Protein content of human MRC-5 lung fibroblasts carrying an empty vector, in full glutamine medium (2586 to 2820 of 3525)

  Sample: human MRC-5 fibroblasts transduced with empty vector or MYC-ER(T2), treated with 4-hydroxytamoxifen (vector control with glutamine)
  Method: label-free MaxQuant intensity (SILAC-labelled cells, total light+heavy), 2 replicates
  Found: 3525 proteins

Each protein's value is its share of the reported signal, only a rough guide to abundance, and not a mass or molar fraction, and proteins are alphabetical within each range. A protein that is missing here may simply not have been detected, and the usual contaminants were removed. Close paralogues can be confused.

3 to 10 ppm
symbol	accession	protein
AAMP	Q13685	Angio-associated migratory cell protein
ABCC4	O15439	ATP-binding cassette sub-family C member 4
ACBD5	Q5T8D3	Acyl-CoA-binding domain-containing protein 5
ACBD6	Q9BR61	Acyl-CoA-binding domain-containing protein 6
AKR7A2	O43488	Aflatoxin B1 aldehyde reductase member 2
ALG11	Q2TAA5	GDP-Man:Man(3)GlcNAc(2)-PP-Dol alpha-1,2-mannosyltransferase
ALKBH5	Q6P6C2	RNA demethylase ALKBH5
ANAPC1	Q9H1A4	Anaphase-promoting complex subunit 1
ANKLE2	Q86XL3	Ankyrin repeat and LEM domain-containing protein 2
APBB1	O00213	Amyloid beta precursor protein binding family B member 1
APOL2	Q9BQE5	Apolipoprotein L2
ARFRP1	Q13795	ADP-ribosylation factor-related protein 1
ARHGAP35	Q9NRY4	Rho GTPase-activating protein 35
ARHGEF18	Q6ZSZ5	Rho guanine nucleotide exchange factor 18
ASAH1	Q13510	Acid ceramidase
ASPSCR1	Q9BZE9	Tether containing UBX domain for GLUT4
ATP5IF1	Q9UII2	ATPase inhibitor, mitochondrial
ATP5MK	Q96IX5	ATP synthase F(0) complex subunit k, mitochondrial
ATXN7L3B	Q96GX2	Ataxin-7-like protein 3B
BCAP29	Q9UHQ4	B-cell receptor-associated protein 29
BIRC6	Q9NR09	Dual E2 ubiquitin-conjugating enzyme/E3 ubiquitin-protein ligase BIRC6
BRD4	O60885	Bromodomain-containing protein 4
C8orf33	Q9H7E9	UPF0488 protein C8orf33
CAPN7	Q9Y6W3	Calpain-7
CC2D1B	Q5T0F9	Coiled-coil and C2 domain-containing protein 1B
CCDC12	Q8WUD4	Coiled-coil domain-containing protein 12
CCDC134	Q9H6E4	Coiled-coil domain-containing protein 134
CCDC9	Q9Y3X0	Coiled-coil domain-containing protein 9
CCZ1/CCZ1B	P86791	Vacuolar fusion protein CCZ1 homolog
CDC26	Q8NHZ8	Anaphase-promoting complex subunit CDC26
CDH13	P55290	Cadherin-13
CDK5	Q00535	Cyclin-dependent kinase 5
CDK5RAP3	Q96JB5	CDK5 regulatory subunit-associated protein 3
CEBPZOS	A8MTT3	Protein CEBPZOS
CENPV	Q7Z7K6	Centromere protein V
CEP55	Q53EZ4	Centrosomal protein of 55 kDa
CETN2	P41208	Centrin-2
CHCHD4	Q8N4Q1	Mitochondrial intermembrane space import and assembly protein 40
CHD1	O14646	Chromodomain-helicase-DNA-binding protein 1
CIAO1	O76071	Probable cytosolic iron-sulfur protein assembly protein CIAO1
CISD1	Q9NZ45	CDGSH iron-sulfur domain-containing protein 1
CLCC1	Q96S66	Chloride channel CLIC-like protein 1
CNOT7	Q9UIV1	CCR4-NOT transcription complex subunit 7
COG2	Q14746	Conserved oligomeric Golgi complex subunit 2
CPOX	P36551	Oxygen-dependent coproporphyrinogen-III oxidase, mitochondrial
CPSF4	O95639	Cleavage and polyadenylation specificity factor subunit 4
CRNKL1	Q9BZJ0	Crooked neck-like protein 1
CSK	P41240	Tyrosine-protein kinase CSK
DBT	P11182	Lipoamide acyltransferase component of branched-chain alpha-keto acid dehydrogenase complex, mitochondrial
DDX49	Q9Y6V7	Probable ATP-dependent RNA helicase DDX49
DDX51	Q8N8A6	ATP-dependent RNA helicase DDX51
DERA	Q9Y315	Deoxyribose-phosphate aldolase
DHCR24	Q15392	Delta(24)-sterol reductase
DLD	P09622	Dihydrolipoyl dehydrogenase, mitochondrial
DLGAP4	Q9Y2H0	Disks large-associated protein 4
DNAJC21	Q5F1R6	DnaJ homolog subfamily C member 21
DNTTIP2	Q5QJE6	Deoxynucleotidyltransferase terminal-interacting protein 2
DSP	P15924	Desmoplakin
EEFSEC	P57772	Selenocysteine-specific elongation factor
EHBP1	Q8NDI1	EH domain-binding protein 1
ELMO2	Q96JJ3	Engulfment and cell motility protein 2
ENG	P17813	Endoglin
ERCC3	P19447	General transcription and DNA repair factor IIH helicase/translocase subunit XPB
ERI1	Q8IV48	3'-5' exoribonuclease 1
ETNK1	Q9HBU6	Ethanolamine kinase 1
EYA3	Q99504	Protein phosphatase EYA3
FADS2	O95864	Acyl-CoA 6-desaturase
FAH	P16930	Fumarylacetoacetase
FKBP14	Q9NWM8	Peptidyl-prolyl cis-trans isomerase FKBP14
FKBP5	Q13451	Peptidyl-prolyl cis-trans isomerase FKBP5
FMNL2	Q96PY5	Formin-like protein 2
FNBP4	Q8N3X1	Formin-binding protein 4
FRG1	Q14331	Protein FRG1
FUCA2	Q9BTY2	Plasma alpha-L-fucosidase
FYCO1	Q9BQS8	FYVE and coiled-coil domain-containing protein 1
GCC2	Q8IWJ2	GRIP and coiled-coil domain-containing protein 2
GFM1	Q96RP9	Elongation factor G, mitochondrial
GGA1	Q9UJY5	ADP-ribosylation factor-binding protein GGA1
GINS2	Q9Y248	DNA replication complex GINS protein PSF2
GMPR2	Q9P2T1	GMP reductase 2
GNA12	Q03113	Guanine nucleotide-binding protein subunit alpha-12
GNPDA2	Q8TDQ7	Glucosamine-6-phosphate deaminase 2
GPKOW	Q92917	G-patch domain and KOW motifs-containing protein
GTF2E2	P29084	Transcription initiation factor IIE subunit beta
HAUS3	Q68CZ6	HAUS augmin-like complex subunit 3
HCCS	P53701	Holocytochrome c-type synthase
HDHD2	Q9H0R4	Haloacid dehalogenase-like hydrolase domain-containing protein 2
HELLS	Q9NRZ9	Lymphoid-specific helicase
HEXIM1	O94992	Protein HEXIM1
HMMR	O75330	Hyaluronan mediated motility receptor
HOMER1	Q86YM7	Homer protein homolog 1
HPS5	Q9UPZ3	BLOC-2 complex member HPS5
IARS2	Q9NSE4	Isoleucine--tRNA ligase, mitochondrial
IDH3B	O43837	Isocitrate dehydrogenase [NAD] subunit beta, mitochondrial
IFT27	Q9BW83	Intraflagellar transport protein 27 homolog
INTS7	Q9NVH2	Integrator complex subunit 7
JUNB	P17275	Transcription factor JunB
KDM3B	Q7LBC6	Lysine-specific demethylase 3B
KHDRBS3	O75525	KH domain-containing, RNA-binding, signal transduction-associated protein 3
KIF2C	Q99661	Kinesin-like protein KIF2C
KYAT3	Q6YP21	Kynurenine--oxoglutarate transaminase 3
L3HYPDH	Q96EM0	Trans-3-hydroxy-L-proline dehydratase
LAMP2	P13473	Lysosome-associated membrane glycoprotein 2
LAMTOR1	Q6IAA8	Ragulator complex protein LAMTOR1
LBR	Q14739	Delta(14)-sterol reductase LBR
LIMD1	Q9UGP4	LIM domain-containing protein 1
LIPA	P38571	Lysosomal acid lipase/cholesteryl ester hydrolase
LSG1	Q9H089	Large subunit GTPase 1 homolog
LZIC	Q8WZA0	Protein LZIC
MAPKAPK3	Q16644	MAP kinase-activated protein kinase 3
MARCKSL1	P49006	MARCKS-related protein
MBOAT7	Q96N66	Membrane-bound acylglycerophosphatidylinositol O-acyltransferase MBOAT7
MDN1	Q9NU22	Midasin
MEPCE	Q7L2J0	7SK snRNA methylphosphate capping enzyme
MFAP1	P55081	Microfibrillar-associated protein 1
MICU1	Q9BPX6	Calcium uptake protein 1, mitochondrial
MID1	O15344	E3 ubiquitin-protein ligase Midline-1
MOCS3	O95396	Adenylyltransferase and sulfurtransferase MOCS3
MPZL1	O95297	Myelin protein zero-like protein 1
MRC2	Q9UBG0	C-type mannose receptor 2
MRPL15	Q9P015	Large ribosomal subunit protein uL15m
MRPL17	Q9NRX2	Large ribosomal subunit protein bL17m
MRPL49	Q13405	Large ribosomal subunit protein mL49
MRPL51	Q4U2R6	Large ribosomal subunit protein mL51
MRPS9	P82933	Small ribosomal subunit protein uS9m
MSH3	P20585	DNA mismatch repair protein Msh3
MTCH1	Q9NZJ7	Mitochondrial carrier homolog 1
MYL6B	P14649	Myosin light chain 6B
N4BP1	O75113	NEDD4-binding protein 1
NACC1	Q96RE7	Nucleus accumbens-associated protein 1
NDRG1	Q92597	Protein NDRG1
NDUFC1	O43677	NADH dehydrogenase [ubiquinone] 1 subunit C1, mitochondrial
NDUFV1	P49821	NADH dehydrogenase [ubiquinone] flavoprotein 1, mitochondrial
NFIC/NFIA	P08651	Nuclear factor 1 C-type
NIF3L1	Q9GZT8	NIF3-like protein 1
NSD2	O96028	Histone-lysine N-methyltransferase NSD2
NUDT4	Q9NZJ9	Diphosphoinositol polyphosphate phosphohydrolase 2
NUMB	P49757	Protein numb homolog
NUMBL	Q9Y6R0	Numb-like protein
NXF1	Q9UBU9	Nuclear RNA export factor 1
OXCT1	P55809	Succinyl-CoA:3-ketoacid coenzyme A transferase 1, mitochondrial
PARVB	Q9HBI1	Beta-parvin
PBRM1	Q86U86	Protein polybromo-1
PCYT1A	P49585	Choline-phosphate cytidylyltransferase A
PFAS	O15067	Phosphoribosylformylglycinamidine synthase
PHIP	Q8WWQ0	PH-interacting protein
PHKB	Q93100	Phosphorylase b kinase regulatory subunit beta
PI4KA	P42356	Phosphatidylinositol 4-kinase alpha
PIK3C2A	O00443	Phosphatidylinositol 4-phosphate 3-kinase C2 domain-containing subunit alpha
PKN1	Q16512	Serine/threonine-protein kinase N1
PLCB4	Q15147	1-phosphatidylinositol 4,5-bisphosphate phosphodiesterase beta-4
PLEKHA5	Q9HAU0	Pleckstrin homology domain-containing family A member 5
POFUT2	Q9Y2G5	GDP-fucose protein O-fucosyltransferase 2
POGZ	Q7Z3K3	Pogo transposable element with ZNF domain
POLR2D	O15514	DNA-directed RNA polymerase II subunit RPB4
POLR3C	Q9BUI4	DNA-directed RNA polymerase III subunit RPC3
POM121C/POM121B/POM121	A8CG34	Nuclear envelope pore membrane protein POM 121C
PPP1R8	Q12972	Nuclear inhibitor of protein phosphatase 1
PRKCD	Q05655	Protein kinase C delta type
PRPF3	O43395	U4/U6 small nuclear ribonucleoprotein Prp3
PRRC2A	P48634	Protein PRRC2A
PYCR2	Q96C36	Pyrroline-5-carboxylate reductase 2
PYM1	Q9BRP8	Partner of Y14 and mago
QRICH1	Q2TAL8	Transcriptional regulator QRICH1
RAB27B	O00194	Ras-related protein Rab-27B
RBM7	Q9Y580	RNA-binding protein 7
RCN3	Q96D15	Reticulocalbin-3
REPS1	Q96D71	RalBP1-associated Eps domain-containing protein 1
RETSAT	Q6NUM9	All-trans-retinol 13,14-reductase
RILPL1	Q5EBL4	RILP-like protein 1
RPRD2	Q5VT52	Regulation of nuclear pre-mRNA domain-containing protein 2
RSF1	Q96T23	Remodeling and spacing factor 1
RTCA	O00442	RNA 3'-terminal phosphate cyclase
RWDD1	Q9H446	RWD domain-containing protein 1
SAP30BP	Q9UHR5	SAP30-binding protein
SCAF4	O95104	SR-related and CTD-associated factor 4
SCFD2	Q8WU76	Sec1 family domain-containing protein 2
SDF4	Q9BRK5	45 kDa calcium-binding protein
SEC23B	Q15437	Protein transport protein Sec23B
SEC62	Q99442	Translocation protein SEC62
SERF2	P84101	Small EDRK-rich factor 2
SH3PXD2A	Q5TCZ1	SH3 and PX domain-containing protein 2A
SH3PXD2B	A1X283	SH3 and PX domain-containing protein 2B
SKIC2	Q15477	Superkiller complex protein 2
SLC12A4	Q9UP95	Solute carrier family 12 member 4
SLC25A13	Q9UJS0	Electrogenic aspartate/glutamate antiporter SLC25A13, mitochondrial
SLC7A5	Q01650	Large neutral amino acids transporter small subunit 1
SMAD2	Q15796	Mothers against decapentaplegic homolog 2
SMAD3	P84022	Mothers against decapentaplegic homolog 3
SMC1B	Q8NDV3	Structural maintenance of chromosomes protein 1B
SMG7	Q92540	Nonsense-mediated mRNA decay factor SMG7
SNAP23	O00161	Synaptosomal-associated protein 23
SNX17	Q15036	Sorting nexin-17
SORBS3	O60504	Vinexin
SPAG7	O75391	Sperm-associated antigen 7
SRGAP2/SRGAP2B/SRGAP2C	O75044	SLIT-ROBO Rho GTPase-activating protein 2
SSU72	Q9NP77	RNA polymerase II subunit A C-terminal domain phosphatase SSU72
STRN4	Q9NRL3	Striatin-4
STX10	O60499	Syntaxin-10
STX6	O43752	Syntaxin-6
STXBP5	Q5T5C0	Syntaxin-binding protein 5
SUCLA2	Q9P2R7	Succinate--CoA ligase [ADP-forming] subunit beta, mitochondrial
SUGP1	Q8IWZ8	SURP and G-patch domain-containing protein 1
TBC1D2	Q9BYX2	TBC1 domain family member 2A
TBC1D9B	Q66K14	TBC1 domain family member 9B
TENM3	Q9P273	Teneurin-3
THOC7	Q6I9Y2	THO complex subunit 7
TIAL1	Q01085	Nucleolysin TIAR
TIGAR	Q9NQ88	Fructose-2,6-bisphosphatase TIGAR
TMEM33	P57088	Transmembrane protein 33
TMOD2	Q9NZR1	Tropomodulin-2
TMTC3	Q6ZXV5	Protein O-mannosyl-transferase TMTC3
TUBGCP3	Q96CW5	Gamma-tubulin complex component 3
TXNL4A	P83876	Thioredoxin-like protein 4A
UBAP2	Q5T6F2	Ubiquitin-associated protein 2
UBQLN4	Q9NRR5	Ubiquilin-4
UFSP2	Q9NUQ7	Ufm1-specific protease 2
UQCRFS1/UQCRFS1P1	P47985	Cytochrome b-c1 complex subunit Rieske, mitochondrial
USP13	Q92995	Ubiquitin carboxyl-terminal hydrolase 13
VAMP7	P51809	Vesicle-associated membrane protein 7
VMP1	Q96GC9	Vacuole membrane protein 1
VPS26B	Q4G0F5	Vacuolar protein sorting-associated protein 26B
VPS37B	Q9H9H4	Vacuolar protein sorting-associated protein 37B
VPS41	P49754	Vacuolar protein sorting-associated protein 41 homolog
WDR26	Q9H7D7	WD repeat-containing protein 26
WDR33	Q9C0J8	pre-mRNA 3' end processing protein WDR33
WDR43	Q15061	WD repeat-containing protein 43
WDR7	Q9Y4E6	WD repeat-containing protein 7
WNK1	Q9H4A3	Serine/threonine-protein kinase WNK1
YLPM1	P49750	YLP motif-containing protein 1
ZBTB8OS	Q8IWT0	Protein archease
ZEB1	P37275	Zinc finger E-box-binding homeobox 1
ZFYVE16	Q7Z3T8	Zinc finger FYVE domain-containing protein 16
ZNF512	Q96ME7	Zinc finger protein 512
ZNFX1	Q9P2E3	NFX1-type zinc finger-containing protein 1